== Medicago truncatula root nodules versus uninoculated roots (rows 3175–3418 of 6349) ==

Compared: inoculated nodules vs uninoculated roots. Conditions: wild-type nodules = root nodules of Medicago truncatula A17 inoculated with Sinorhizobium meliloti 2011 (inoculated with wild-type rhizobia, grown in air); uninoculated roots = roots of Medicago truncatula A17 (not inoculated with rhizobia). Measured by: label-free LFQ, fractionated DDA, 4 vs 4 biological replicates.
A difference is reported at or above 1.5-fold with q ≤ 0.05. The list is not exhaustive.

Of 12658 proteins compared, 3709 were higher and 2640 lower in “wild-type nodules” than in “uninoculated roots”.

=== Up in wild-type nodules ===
Putative Ccc1 family protein (11410138): 2.6×, 4/4 agree; Zinc finger C-x8-C-x5-C-x3-H type protein (A0A072VMK3): 2.6×, 4/4 agree; 1-aminocyclopropane-1-carboxylate oxidase-like protein (25500804): 2.6×, 4/4 agree; Putative cysteine alpha-hairpin motif superfamily (G7JV55): 2.6×, 4/4 agree; Pentatricopeptide (PPR) repeat protein (MTR_6g079920): 2.6×, 3/3 agree; ARM repeat CCCH-type zinc finger protein (11419603): 2.6×, 4/4 agree; Putative aminoacyltransferase, E1 ubiquitin-activating enzyme (11432679): 2.6×, 4/4 agree; putative acetyl-coenzyme A synthetase (acsA1) from Sinorhizobium meliloti: 2.6×, 4/4 agree; RING-type E3 ubiquitin transferase (MTR_1g090320): 2.6×, 4/4 agree; ASCH domain protein (MTR_1g079925): 2.6×, 4/4 agree; Phosphatidylinositol N-acetylglucosaminyltransferase (MTR_2g095220): 2.6×, 3/3 agree; Eukaryotic translation initiation factor 4G-like protein (A0A072U036): 2.6×, 4/4 agree; L-allo-threonine aldolase-like protein (G7I6S8): 2.6×, 4/4 agree; Zeaxanthin epoxidase, chloroplastic (A0A072UD31): 2.6×, 4/4 agree; DEAD-box ATP-dependent RNA helicase-like protein (11430941): 2.6×, 4/4 agree; Alpha-mannosidase (11421286): 2.6×, 4/4 agree; Eukaryotic translation initiation factor 3 subunit G (25500933): 2.6×, 4/4 agree; BZIP protein (11432502): 2.6×, 4/4 agree.
Transmembrane protein, putative (MTR_8g076240): 2.6×, 4/4 agree; Putative nucleotide-binding alpha-beta plait domain-containing protein (G7I6S0): 2.6×, 3/3 agree; Sec14p-like phosphatidylinositol transfer family protein (G7J770): 2.6×, 4/4 agree; Transmembrane and coiled-coil protein (A0A072U3L1): 2.6×, 4/4 agree; Double-strand break repair protein (A0A072VBM0): 2.6×, 4/4 agree; Beta-1-->2glucan export ATP-binding protein (ndvA) from Sinorhizobium meliloti: 2.6×, 4/4 agree; Plant/F16B3-5 protein (25495542): 2.6×, 4/4 agree; 60S ribosomal L35-like protein (25485738): 2.6×, 4/4 agree; DNA topoisomerase I (25480542): 2.6×, 4/4 agree; Phosphoglycerate mutase (11418710): 2.6×, 4/4 agree; Peptide/nitrate transporter (11420145): 2.5×, 4/4 agree; Transcription factor jumonji (JmjC) domain protein (G7IE70): 2.5×, 4/4 agree; Asp/Glu racemase (11427200): 2.5×, 4/4 agree; 3(2),5-bisphosphate nucleotidase (11424246): 2.5×, 4/4 agree; Glucose-1-phosphate adenylyltransferase (11436552): 2.5×, 4/4 agree; Putative sucrose-phosphate synthase (11446673): 2.5×, 4/4 agree; Multiple division site protein, putative (11422513): 2.5×, 4/4 agree; Trehalose-6-phosphate synthase (25487194): 2.5×, 4/4 agree.
GroES chaperonin (11445528): 2.5×, 4/4 agree; Phospholipase (A0A072VG83): 2.5×, 4/4 agree; Chaperone DnaJ domain protein (11430211): 2.5×, 4/4 agree; DUF640 family protein (G7I5I7): 2.5×, 4/4 agree; ATP synthase, A subunit (MTR_5g022790): 2.5×, 4/4 agree; Phosphate-responsive 1 family protein (11434261): 2.5×, 4/4 agree; Serine/Threonine kinase family protein (11410710): 2.5×, 4/4 agree; GDP-fucose protein O-fucosyltransferase (11415534): 2.5×, 4/4 agree; Cytochrome P450 family 72 protein (A0A072V9E9): 2.5×, 4/4 agree; Glycosyltransferase family 90 protein (A0A072TJX6): 2.5×, 4/4 agree; Putative transcription factor C3H family (11435312): 2.5×, 4/4 agree; Eukaryotic aspartyl protease family protein (25499738): 2.5×, 4/4 agree; Flowering-promoting factor-like protein (25481879): 2.5×, 4/4 agree; Plant/MHJ24-14 protein (25493278): 2.5×, 4/4 agree; Expansin (11414762): 2.5×, 4/4 agree; Alpha-1,4 glucan phosphorylase (11443309): 2.5×, 4/4 agree; Putative NAD(P)H oxidase (H(2)O(2)-forming) (11409538): 2.5×, 4/4 agree; Heterogeneous nuclear ribonucleoprotein (G7L9D8): 2.5×, 4/4 agree.
DCD (Development and cell death) domain protein (25488603): 2.5×, 4/4 agree; Glutamine synthetase (11427840): 2.5×, 4/4 agree; Enoyl-(Acyl carrier) reductase (25499093): 2.5×, 4/4 agree; Transmembrane amino acid transporter family protein (25495871): 2.5×, 4/4 agree; Carboxy-terminal region remorin (A0A072TSX5): 2.4×, 4/4 agree; C2H2 type zf-met: zinc-finger protein (25488665): 2.4×, 4/4 agree; XH/XS domain protein (MTR_4g131350): 2.4×, 4/4 agree; Putative aminoacyltransferase, E1 ubiquitin-activating enzyme (11418493): 2.4×, 4/4 agree; 7-dehydrocholesterol reductase-like protein (MTR_4g005450): 2.4×, 3/3 agree; LA-related protein 6 LA RNA-binding domain protein, putative (A0A072UFW5): 2.4×, 4/4 agree; Putative WW domain binding protein (25493796): 2.4×, 4/4 agree; Putative amino acid transporter, transmembrane domain-containing protein (11421498): 2.4×, 4/4 agree; Putative PWI domain, nucleotide-binding alpha-beta plait domain-containing protein (G7IWL5): 2.4×, 4/4 agree; Kinase interacting (KIP1-like) family protein (11408596): 2.4×, 4/4 agree; Fluorescent IN BLUE LIGHT protein (11424348): 2.4×, 4/4 agree; Putative Acid phosphatase (11431123): 2.4×, 4/4 agree; Putative ribose-phosphate diphosphokinase (11415474): 2.4×, 4/4 agree; Plant/F15D2-27 protein (11422612): 2.4×, 4/4 agree.
Putative ATPase, AAA-type, core, AAA-type ATPase domain-containing protein (11412855): 2.4×, 4/4 agree; Zinc finger matrin type 2 (A0A072U5S4): 2.4×, 4/4 agree; RNA recognition motif (MTR_4g005900): 2.4×, 4/4 agree; NBS1-like protein (A0A072UEM0): 2.4×, 4/4 agree; Calcium and calcium/calmodulin-dependent serine/threonine-protein kinase DMI-3 (CCAMK): 2.4×, 4/4 agree; Putative S-adenosyl-L-methionine-dependent methyltransferase (25493383): 2.4×, 4/4 agree; Potassium transporter (11408657): 2.4×, 4/4 agree; Abscisic acid-responsive (TB2/DP1, HVA22) family protein (MTR_3g113790): 2.4×, 4/4 agree; Glycosyltransferase (25481187): 2.4×, 4/4 agree.

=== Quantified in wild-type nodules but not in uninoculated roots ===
MFS-type transport protein (ID:35973422): 4/4 replicates; Glutathione-dependent formaldehyde-activating enzyme (gfa): 4/4 replicates; putative uroporphyrin-III C-methyltransferase (cobA): 4/4 replicates; Cytokinin riboside 5-monophosphate phosphoribohydrolase (G7IBJ6) from Medicago truncatula: 4/4 replicates; Oxidoreductase (ID:35968215): 4/4 replicates; putative chromosome partitioning protein ParA (parA): 4/4 replicates; Putative glycosyl transferase (ID:35936425): 4/4 replicates; Short chain alcohol dehydrogenase/reductase involved in D-fucose and L-fucose utilization (ID:35936237): 4/4 replicates; Nodule Cysteine-Rich (NCR) secreted peptide (MTR_7g071310) from Medicago truncatula: 4/4 replicates; hypothetical protein (ID:35968386): 4/4 replicates; putative molybdopterin-guanine dinucleotide biosynthesis protein (mobB): 4/4 replicates; putative oxidoreductase (ID:35937326): 4/4 replicates; WAT1-related protein (MTR_4g094360) from Medicago truncatula: 4/4 replicates; Hypothetical protein signal peptide (ID:35969185): 4/4 replicates; hypothetical protein (ID:35968771): 4/4 replicates; putative,transmembrane protein (ID:35966763): 4/4 replicates; Putative SLC26A/SulP transporter (25491387) from Medicago truncatula: 4/4 replicates; FixK2 transcriptional regulator (fixK2): 4/4 replicates; Polygalacturonase (A0A072U630) from Medicago truncatula: 4/4 replicates; Hypothetical protein (ID:35967250): 4/4 replicates; Short chain alcohol dehydrogenase/reductase (ID:35934942): 4/4 replicates; Glucosyltransferase (exoU): 4/4 replicates; Galactitol 1-phosphate 5-dehydrogenase (ID:35937362): 4/4 replicates; Putative transcriptional regulator (ID:35967475): 4/4 replicates; putative sorbitol dehydrogenase (L-iditol 2-dehydrogenase) (smoS): 4/4 replicates; High affinity inorganic phosphate transporter (25499256) from Medicago truncatula: 4/4 replicates; Putative glycerol-3-phosphate dehydrogenase (glpD): 4/4 replicates; B3 DNA-binding domain protein (25499742) from Medicago truncatula: 4/4 replicates; Beta-ketoadipate enol-lactone hydrolase (pcaD): 4/4 replicates; Hypothetical protein (ID:35915945): 4/4 replicates.
hypothetical protein (ID:35936427): 4/4 replicates; RNA polymerase ECF sigma factor (rpoE6): 4/4 replicates; Putative plant transposon protein domain-containing protein (G7K4M4) from Medicago truncatula: 4/4 replicates; putative excinuclease ABC subunit C (uvrC): 4/4 replicates; putative N-acetylmuramoyl-L-alanine amidase (amiD): 4/4 replicates; putative transmembrane protein (ID:35966230): 4/4 replicates; Putative plasmid stabilization system (ID:35917006): 4/4 replicates; Late nodulin (MTR_4g063770) from Medicago truncatula: 4/4 replicates; Glycerone kinase (ID:35935158): 4/4 replicates; hypothetical protein (ID:35973223): 4/4 replicates; Transcriptional regulator,ArsR family (ID:35918597): 4/4 replicates; hypothetical protein (ID:35917553): 4/4 replicates; Putative malonic semialdehyde oxidative decarboxylase (iolD): 4/4 replicates; Anti-sigma factor (rsiA2): 4/4 replicates; Oxidoreductase (ID:35969273): 4/4 replicates; Putative 3-dehydroquinate dehydratase (aroQ): 4/4 replicates; Short-chain dehydrogenase/reductase involved in L-rhamnose utilization (rhaD): 4/4 replicates; putative molybdopterin MPT converting factor,subunit 2 protein (moaE): 4/4 replicates; Putative aminomethyltransferase (ID:35965388): 4/4 replicates; Acetyltransferase (ID:35973307): 4/4 replicates; putative integrase/recombinase DNA recombination protein (xerD): 4/4 replicates; putative acyl-CoA thioesterase II (tesB): 4/4 replicates; putative lysophospholipase L2 protein (pldB): 4/4 replicates; Putative regulator of nucleoside diphosphate kinase (rnk2): 4/4 replicates; Short-chain dehydrogenase/reductase involved in proline utilization (ID:35966224): 4/4 replicates; Cation diffusion facilitator family transporter (25492544) from Medicago truncatula: 4/4 replicates; ABC transporter of tetrapeptides and some tripeptides,ATP-binding protein (oppD): 4/4 replicates; conserved protein of unknown function (ID:35965057): 4/4 replicates; Peptide/nitrate transporter (11411279) from Medicago truncatula: 4/4 replicates; Putative xylulose kinase (xylB): 4/4 replicates.
Putative transcriptional regulator (ID:35935615): 4/4 replicates; dehydrogenase (ID:35916518): 4/4 replicates; Aminotransferase (ID:35968548): 4/4 replicates; Putative pentose monosaccharide ABC transporter,periplasmic solute-binding protein (ID:35916077): 4/4 replicates; hypothetical protein (ID:35937302): 4/4 replicates; putative transmembrane protein (ID:35968767): 4/4 replicates; ThrC2 threonine synthase (thrC2): 4/4 replicates; Putative transcription factor C2H2 family (11437116) from Medicago truncatula: 4/4 replicates; hypothetical protein (ID:35965406): 4/4 replicates; Putative acyl-CoA thioester hydrolase (ID:35967784): 4/4 replicates; putative multidrug-efflux system transmembrane protein (mexF2): 4/4 replicates; Transcription regulator,AsnC family (ID:35969107): 4/4 replicates; putative transmembrane protein (ID:35965987): 4/4 replicates; Nodule-specific Glycine Rich Peptide MtNodGRP2A (11441659) from Medicago truncatula: 4/4 replicates; Putative 6,7-dimethyl-8-ribityllumazine synthase (ribH2): 4/4 replicates; Hypothetical protein (ID:35968437): 4/4 replicates; ABC transporter ATP-binding protein (ID:35922611): 4/4 replicates; Sugar-binding periplasmic protein precursor (ID:35968625): 4/4 replicates; Hypothetical protein (ID:35935837): 4/4 replicates; Putative smb01f11-replication protein (repB3): 4/4 replicates; Alcohol dehydrogenase (ID:35934798): 4/4 replicates.

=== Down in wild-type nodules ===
Glutathione S-transferase, amino-terminal domain protein (25487040): 2.5×, 4/4 agree; Phospholipase D (11437516): 2.5×, 4/4 agree; Hsp20/alpha crystallin family protein (25501157): 2.5×, 4/4 agree; Phloem protein (25479756): 2.5×, 3/3 agree; Late embryogenesis abundant protein (MTR_6g070890): 2.5×, 4/4 agree; Plasma-membrane choline transporter family protein (25485529): 2.5×, 4/4 agree; Transmembrane protein, putative (11409101): 2.5×, 4/4 agree; Putative peptidyl-tRNA hydrolase, PTH2, peptidyl-tRNA hydrolase II domain-containing protein (11433542): 2.5×, 4/4 agree; GDP-mannose 4,6 dehydratase-like protein (11429397): 2.5×, 4/4 agree; Glutathione S-transferase, amino-terminal domain protein (11422349): 2.5×, 4/4 agree; Isochorismatase hydrolase family protein (G7LIK7): 2.5×, 4/4 agree; Sugar porter (SP) family MFS transporter (G7KDL5): 2.5×, 4/4 agree; LysM receptor kinase K1B (11442199): 2.5×, 4/4 agree; Germin-like protein (25485585): 2.5×, 4/4 agree; Putative major facilitator, sugar transporter, major facilitator superfamily (11446664): 2.5×, 4/4 agree; 4-coumarate:CoA ligase-like protein (11426040): 2.5×, 4/4 agree; Protein DETOXIFICATION (A0A072VAF0): 2.5×, 4/4 agree; Plant/F7F23-4 protein (G7IJR9): 2.4×, 4/4 agree.
LRR receptor-like kinase (25498431): 2.4×, 4/4 agree; Uncharacterized protein (11436298): 2.4×, 3/3 agree; Cationic amino acid transporter (MTR_8g089340): 2.4×, 4/4 agree; Cystathionine gamma-synthase (G7KKY1): 2.4×, 4/4 agree; Glycosyltransferase (11446167): 2.4×, 4/4 agree; Calmodulin-binding receptor-like cytoplasmic kinase (11410912): 2.4×, 4/4 agree; Pantothenate kinase (25484487): 2.4×, 4/4 agree; Putative Rho protein GDP-dissociation inhibitor (rhoGDI2): 2.4×, 4/4 agree; GDSL-like lipase/acylhydrolase (25500918): 2.4×, 3/3 agree; Hydroxyacylglutathione hydrolase (A0A072VAN8): 2.4×, 4/4 agree; Putative nucleotide-binding alpha-beta plait domain-containing protein (11431177): 2.4×, 4/4 agree; CASP-like protein (25480267): 2.4×, 4/4 agree; Peroxidase (PRX2): 2.4×, 4/4 agree; Peptidyl-prolyl cis-trans isomerase (11422523): 2.4×, 4/4 agree; MAP3K-like kinase (11405797): 2.4×, 4/4 agree; Putative TIR domain-containing protein (11417531): 2.4×, 4/4 agree; Putative nucleotide-binding alpha-beta plait domain-containing protein (MTR_3g025880): 2.4×, 3/3 agree; Mitogen-activated protein kinase (11435704): 2.4×, 4/4 agree.
Putative peroxiredoxin (G7J667): 2.4×, 4/4 agree; Putative transcription factor WD40-like family (25485005): 2.4×, 4/4 agree; Flavonol synthase/flavanone 3-hydroxylase (A0A072TT19): 2.4×, 4/4 agree; Glycosyltransferase (11414485): 2.4×, 4/4 agree; Annexin (11443965): 2.4×, 4/4 agree; Receptor-like serine/threonine-protein kinase (25480802): 2.4×, 4/4 agree; L-type lectin-domain receptor kinase IX.1 (11445302): 2.4×, 4/4 agree; Acyl-coenzyme A oxidase (11435602): 2.4×, 4/4 agree; Adenylate kinase (25488395): 2.4×, 4/4 agree; Sucrose synthase (11433144): 2.4×, 4/4 agree; Drug resistance transporter-like ABC domain protein (11429631): 2.4×, 4/4 agree; S-adenosylmethionine synthase (11432371): 2.4×, 4/4 agree; NBS-LRR type disease resistance protein (11419275): 2.4×, 3/3 agree; Putative tRNA (Guanosine(18)-2-O)-methyltransferase (25493589): 2.4×, 4/4 agree; Thioredoxin reductase (11407046): 2.4×, 4/4 agree; Glutelin type-B-like protein (11414626): 2.4×, 4/4 agree; Glutathione S-transferase, amino-terminal domain protein (A0A072V0Q7): 2.4×, 4/4 agree; 30S ribosomal protein S9P (11412587): 2.4×, 4/4 agree.
Hydroxymethylglutaryl-CoA lyase (A2Q4I7): 2.4×, 4/4 agree; Protein phosphatase 2C-like protein (G7J9T2): 2.4×, 4/4 agree; Calcium-dependent lipid-binding (CaLB domain) family protein (11446200): 2.4×, 4/4 agree; Chromosome condensation regulator RCC1 repeat protein (25499947): 2.4×, 4/4 agree; Putative hexosyltransferase (11421556): 2.4×, 4/4 agree; Aluminum sensitive-like protein (11431871): 2.4×, 3/3 agree; Aldo/keto reductase family oxidoreductase (G7JTE4): 2.4×, 4/4 agree; LRR receptor-like kinase (SERKL3): 2.4×, 4/4 agree; Cathepsin B-like cysteine protease (A0A072U522): 2.4×, 2/2 agree; AT3g20300/MQC12_5 (11443885): 2.4×, 4/4 agree; MAP kinase kinase kinase-like protein (A0A072UAY6): 2.4×, 4/4 agree; Carboxy-terminal region remorin (25500915): 2.4×, 4/4 agree; Propionyl-CoA carboxylase, putative (A0A072TN59): 2.4×, 4/4 agree; O-acetylserine (Thiol) lyase (11410729): 2.4×, 4/4 agree; DNase I superfamily protein (MTR_4g130830): 2.4×, 4/4 agree; Plant intracellular ras-group-related LRR protein (11409435): 2.4×, 3/3 agree; Respiratory burst oxidase-like protein D (11441035): 2.4×, 4/4 agree; Fructan exohydrolase (11417860): 2.4×, 4/4 agree.
Putative transferase, protein kinase RLK-Pelle-LRR-II family (SERK2): 2.4×, 4/4 agree; Glutamate-ammonia ligase-like protein (G7J120): 2.4×, 4/4 agree; Carboxypeptidase (G7IZJ6): 2.4×, 4/4 agree; Membrane-anchored ubiquitin-fold protein (G7L473): 2.4×, 4/4 agree; Autophagy-related protein (25492141): 2.4×, 4/4 agree; Drug resistance transporter-like ABC domain protein (MTR_7g098740): 2.4×, 4/4 agree; Papain family cysteine protease (11444338): 2.4×, 3/3 agree; 4,5-DOPA dioxygenase extradiol-like protein (25484511): 2.4×, 4/4 agree; Lectin receptor kinase (11416527): 2.4×, 4/4 agree; Polyketide cyclase/dehydrase and lipid transporter (11432511): 2.4×, 4/4 agree.